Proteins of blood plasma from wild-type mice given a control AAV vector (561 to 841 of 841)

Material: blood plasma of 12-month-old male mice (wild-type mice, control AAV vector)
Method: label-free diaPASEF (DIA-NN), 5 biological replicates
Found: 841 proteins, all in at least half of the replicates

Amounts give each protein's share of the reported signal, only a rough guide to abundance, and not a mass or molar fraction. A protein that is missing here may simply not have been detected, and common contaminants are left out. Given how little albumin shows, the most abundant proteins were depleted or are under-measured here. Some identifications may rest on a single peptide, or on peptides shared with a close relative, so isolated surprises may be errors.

Rank	Gene	Accession	Abundance (ppm)	Found in
561	Mmrn1	B2RPV6	27	5/5
562	Adk	P55264	27	5/5
563	Fh	P97807	26	5/5
564	Creg1	O88668	26	5/5
565	Myom1	Q62234	26	5/5
566	Mcam	Q8R2Y2	26	5/5
567	Sod1	P08228	26	5/5
568	Sri	Q6P069	25	4/5
569	Ctsz	Q9WUU7	25	4/5
570	Atp5f1b	P56480	25	4/5
571	Itgb2	P11835	25	4/5
572	Lrrn4	P59383	25	4/5
573	Ext2	P70428	25	5/5
574	Nme2	Q01768	25	5/5
575	Ube2n	P61089	25	3/5
576	Aco2	Q99KI0	25	5/5
577	Glul	P15105	25	3/5
578	Fkbp1a	P26883	24	5/5
579	Itm2b	O89051	24	3/5
580	Serpine2	Q07235	24	4/5
581	Cth	Q8VCN5	24	5/5
582	P01629	P01629	24	5/5
583	Gda	Q9R111	24	5/5
584	Arpc4	P59999	24	3/5
585	Psmb9	P28076	24	4/5
586	Tln1	P26039	24	5/5
587	Lss	Q8BLN5	24	3/5
588	Papln	Q9EPX2	24	5/5
589	Dpyd	Q8CHR6	23	4/5
590	Nptn	P97300	23	4/5
591	Serpinb6	Q60854	23	5/5
592	Eif4a1	P60843	23	5/5
593	Cyb5a	P56395	23	5/5
594	Atox1	O08997	23	5/5
595	Uqcrc1	Q9CZ13	23	5/5
596	Capns1	O88456	22	4/5
597	Myh9	Q8VDD5	22	5/5
598	Arpc5	Q9CPW4	22	3/5
599	Rac2	Q05144	22	4/5
600	Ptprm	P28828	22	5/5
601	Clec4f	P70194	22	5/5
602	Ndrg2	Q9QYG0	22	4/5
603	Aldh9a1	Q9JLJ2	22	4/5
604	Vim	P20152	22	5/5
605	Psme1	P97371	22	5/5
606	Fabp3	P11404	22	4/5
607	Cd14	P10810	22	5/5
608	Arpc1b	Q9WV32	22	5/5
609	Dnase1	P49183	22	3/5
610	Pafah1b2	Q61206	22	5/5
611	Cmpk1	Q9DBP5	22	4/5
612	Fbp1	Q9QXD6	21	5/5
613	Rab5c	P35278	21	5/5
614	Anxa5	P48036	21	5/5
615	Sh3bgrl3	Q91VW3	21	5/5
616	Cndp2	Q9D1A2	21	4/5
617	Cs	Q9CZU6	21	4/5
618	Calm4	Q9JM83	20	5/5
619	Pbld2	Q9CXN7	20	4/5
620	Atp6ap1	Q9R1Q9	20	5/5
621	Ptprg	Q05909	20	4/5
622	Cmbl	Q8R1G2	20	4/5
623	Tagln	P37804	20	5/5
624	Abcc3	B2RX12	20	5/5
625	Sema4b	Q62179	19	4/5
626	Spink1	P09036	19	5/5
627	Cap1	P40124	19	3/5
628	Gstm2	P15626	19	5/5
629	Adsl	P54822	19	4/5
630	Aco1	P28271	19	5/5
631	Sirpa	P97797	19	4/5
632	Bmp1	P98063	19	5/5
633	Man2a2	Q8BRK9	18	5/5
634	Aspn	Q99MQ4	18	5/5
635	Igfbp7	Q61581	18	3/5
636	Rnpep	Q8VCT3	18	5/5
637	Sar1a/Sar1b	P36536	18	4/5
638	P03976	P03976	18	3/5
639	Fdps	Q920E5	18	4/5
640	Ptprf	A2A8L5	18	4/5
641	Arpc2	Q9CVB6	18	3/5
642	Sele	Q00690	18	5/5
643	Aldh1a7	O35945	17	5/5
644	Glud1	P26443	17	4/5
645	Csrp1	P97315	17	5/5
646	Cd109	Q8R422	17	4/5
647	Sec14l2	Q99J08	17	4/5
648	Pkhd1l1	Q80ZA4	17	5/5
649	Ide	Q9JHR7	17	3/5
650	Gbe1	Q9D6Y9	17	4/5
651	Cdh17	Q9R100	16	3/5
652	Reg3g	O09049	16	5/5
653	Myh7	Q91Z83	16	4/5
654	Gpt	Q8QZR5	16	4/5
655	Ppa1	Q9D819	16	5/5
656	Man2b2	O54782	16	5/5
657	Rps25	P62852	16	4/5
658	Nherf1	P70441	16	5/5
659	Pdxk	Q8K183	16	4/5
660	Rida	P52760	16	4/5
661	Zg16	Q8K0C5	16	5/5
662	Hyou1	Q9JKR6	16	4/5
663	Des	P31001	16	5/5
664	Cand1	Q6ZQ38	16	5/5
665	Saa2	P05367	15	3/5
666	Lta4h	P24527	15	5/5
667	Fcgrt	Q61559	15	4/5
668	Prep	Q9QUR6	15	4/5
669	Rgn	Q64374	15	3/5
670	Cotl1	Q9CQI6	15	3/5
671	Pygl	Q9ET01	15	4/5
672	Trim72	Q1XH17	15	5/5
673	Chit1	Q9D7Q1	15	3/5
674	Rnase4	Q9JJH1	15	4/5
675	Acadl	P51174	15	3/5
676	Carhsp1	Q9CR86	15	4/5
677	Igkv2-112	P01627	15	3/5
678	Snca	O55042	15	4/5
679	Rab11b/Rab11a	P46638	15	4/5
680	Islr	Q6GU68	14	5/5
681	Capza2	P47754	14	3/5
682	Isoc1	Q91V64	14	5/5
683	Tbca	P48428	14	5/5
684	Eef1d	P57776	14	4/5
685	Msln	Q61468	14	4/5
686	Crip2	Q9DCT8	14	5/5
687	Cycs	P62897	14	5/5
688	Rps2	P25444	14	4/5
689	Pgp	Q8CHP8	14	4/5
690	Galk1	Q9R0N0	14	5/5
691	Cryab	P23927	14	3/5
692	Flna	Q8BTM8	14	5/5
693	Clic1	Q9Z1Q5	13	4/5
694	Eef1g	Q9D8N0	13	3/5
695	Ngp	O08692	13	4/5
696	Glod4	Q9CPV4	13	3/5
697	Met	P16056	13	4/5
698	Pklr	P53657	13	4/5
699	Anp32a	O35381	13	4/5
700	Bsg	P18572	13	4/5
701	Cfl2	P45591	13	4/5
702	Enpp5	Q9EQG7	13	3/5
703	Tkfc	Q8VC30	13	5/5
704	Reln	Q60841	13	4/5
705	Sars1	P26638	12	5/5
706	Ctsl	P06797	12	3/5
707	Hspe1	Q64433	12	4/5
708	Igfbp5	Q07079	12	5/5
709	Spint1	Q9R097	12	4/5
710	Acat1	Q8QZT1	12	4/5
711	Hagh	Q99KB8	12	4/5
712	Sh3bgrl	Q9JJU8	12	4/5
713	Cadm1	Q8R5M8	12	3/5
714	Marcks	P26645	12	5/5
715	Rps3	P62908	12	4/5
716	Igf2r	Q07113	11	4/5
717	Rplp2	P99027	11	4/5
718	Etfa	Q99LC5	11	3/5
719	Acaa2	Q8BWT1	11	4/5
720	Aldh8a1	Q8BH00	11	4/5
721	Hgd	O09173	11	5/5
722	Atic	Q9CWJ9	11	3/5
723	Ext1	P97464	11	3/5
724	Pgls	Q9CQ60	11	3/5
725	Ola1	Q9CZ30	11	4/5
726	Tubb2a	Q7TMM9	11	3/5
727	Clic4	Q9QYB1	10	3/5
728	Tpm1	P58771	10	4/5
729	Scp2	P32020	10	3/5
730	Glrx	Q9QUH0	10	3/5
731	Osmr	O70458	10	4/5
732	Pcsk9	Q80W65	10	3/5
733	Ptprz1	B9EKR1	10	4/5
734	Psme2	P97372	10	4/5
735	Hnrnpa3	Q8BG05	10	4/5
736	Pa2g4	P50580	10	3/5
737	Spr	Q64105	10	4/5
738	Dpysl2	O08553	9.8	5/5
739	F11	Q91Y47	9.8	4/5
740	Hexa	P29416	9.7	4/5
741	Ogn	Q62000	9.7	3/5
742	Scgb2b2	Q6UGQ3	9.5	4/5
743	Cbr1	P48758	9.4	3/5
744	Dars1	Q922B2	9.3	3/5
745	Spp1	P10923	9.3	5/5
746	Rps9	Q6ZWN5	9.3	3/5
747	Cct3	P80318	9.2	5/5
748	Sparc	P07214	9.1	4/5
749	Hspd1	P63038	9	3/5
750	Dpp4	P28843	9	3/5
751	Cltc	Q68FD5	8.8	3/5
752	Q91V76	Q91V76	8.5	3/5
753	Rpl8	P62918	8.5	3/5
754	Gm94	Q3V2D2	8.5	4/5
755	Blvra	Q9CY64	8.5	3/5
756	Kynu	Q9CXF0	8.4	3/5
757	Bcl2l2	P70345	8.3	3/5
758	Srm	Q64674	8.2	3/5
759	Hnrnpk	P61979	8.2	4/5
760	Anxa2	P07356	8.2	3/5
761	Fxyd2	Q04646	8.2	4/5
762	Anxa3	O35639	8.1	5/5
763	Ywhah	P68510	7.9	3/5
764	Heph	Q9Z0Z4	7.8	4/5
765	Galm	Q8K157	7.8	3/5
766	Fermt3	Q8K1B8	7.7	3/5
767	Acy1	Q99JW2	7.5	3/5
768	Echdc1	Q9D9V3	7.5	3/5
769	Gclc	P97494	7.5	3/5
770	Hprt1	P00493	7.2	3/5
771	Stip1	Q60864	7.2	4/5
772	Gdi1	P50396	7.1	3/5
773	Ywhaq	P68254	7.1	4/5
774	Asah2	Q9JHE3	7.1	4/5
775	Hnrnpa1	P49312	7	3/5
776	Rpl23a	P62751	7	3/5
777	Coro1a	O89053	6.9	3/5
778	Gss	P51855	6.9	3/5
779	Ugdh	O70475	6.8	3/5
780	Cd300lg	Q1ERP8	6.8	3/5
781	Tgm2	P21981	6.7	4/5
782	Otub1	Q7TQI3	6.7	3/5
783	Svep1	A2AVA0	6.6	3/5
784	Anxa6	P14824	6.6	4/5
785	Podxl	Q9R0M4	6.6	3/5
786	Lgals3bp	Q07797	6.5	3/5
787	Lcn2	P11672	6.5	3/5
788	Ezr	P26040	6.5	4/5
789	Glrx3	Q9CQM9	6.2	3/5
790	Grhpr	Q91Z53	6.2	3/5
791	Itga2	Q62469	6.2	3/5
792	Pcbp1	P60335	6.1	3/5
793	Aldh2	P47738	6.1	3/5
794	Ptma	P26350	6.1	3/5
795	Tubb4b	P68372	6	3/5
796	Tcp1	P11983	5.9	3/5
797	Rps15a	P62245	5.9	3/5
798	Naprt	Q8CC86	5.9	3/5
799	Klk1b9	P15949	5.8	3/5
800	Cryz	P47199	5.7	3/5
801	Lasp1	Q61792	5.7	3/5
802	Ehd1	Q9WVK4	5.6	3/5
803	P01746	P01746	5.6	4/5
804	Comt	O88587	5.6	3/5
805	Psmd14	O35593	5.4	3/5
806	Lamb1	P02469	5.4	5/5
807	Pdia6	Q922R8	5.2	4/5
808	Hspa9	P38647	5.1	3/5
809	Gnpda1	O88958	5.1	3/5
810	Actr3	Q99JY9	5.1	3/5
811	Mgat5	Q8R4G6	5	3/5
812	Rpl17	Q9CPR4	4.9	3/5
813	Gstt1	Q64471	4.9	3/5
814	Gltpd2	Q8K0R6	4.7	3/5
815	Rps12	P63323	4.5	3/5
816	Rps18	P62270	4.4	3/5
817	Vnn3	Q9QZ25	4.4	3/5
818	P01819	P01819	4.3	3/5
819	Sult2a2/Sult2a1	P50236	4.3	3/5
820	Sod2	P09671	4.3	3/5
821	Aldh7a1	Q9DBF1	4.1	3/5
822	Decr1	Q9CQ62	4	3/5
823	Rps13	P62301	4	3/5
824	Rpl22	P67984	3.9	3/5
825	Sema4a	Q62178	3.8	3/5
826	Gstt2	Q61133	3.8	3/5
827	Ppib	P24369	3.7	3/5
828	Dspp	P97399	3.7	3/5
829	Plin3	Q9DBG5	3.4	3/5
830	Khk	P97328	3.4	3/5
831	Npepps	Q11011	3.4	4/5
832	Akr7a2	Q8CG76	3.2	3/5
833	Kyat1	Q8BTY1	3.1	3/5
834	Sephs2	P97364	2.8	3/5
835	Fcgr2	P08101	2.7	3/5
836	Nampt	Q99KQ4	2.7	3/5
837	Fgfr1	P16092	2.5	3/5
838	Pck1	Q9Z2V4	2.1	3/5
839	Rpl4	Q9D8E6	2	3/5
840	Ipo7	Q9EPL8	1.7	3/5
841	P01745	P01745	0.68	3/5